# Mr1 Major histocompatibility complex class I-related protein 1 in Mus musculus

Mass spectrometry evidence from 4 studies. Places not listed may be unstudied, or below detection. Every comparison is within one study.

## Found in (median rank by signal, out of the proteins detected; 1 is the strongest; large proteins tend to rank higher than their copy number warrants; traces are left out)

NIH-3T3 cells; rank 3800 of 6800 (1 study)
gonadal white adipocytes; rank 5300 of 7600 (1 study)

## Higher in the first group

quiescent primary lung fibroblasts from mice, grown to confluence in culture | 32 °C vs 37 °C, both in 350 mOsm/l medium | 1.9× (n=2)

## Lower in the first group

membrane fraction of bone marrow cells from INR leukemic mice co-cultured with bone marrow endothelial cells | Compound 27 Elovl1 inhibitor (7 days) vs vehicle | 1.5× (n=3)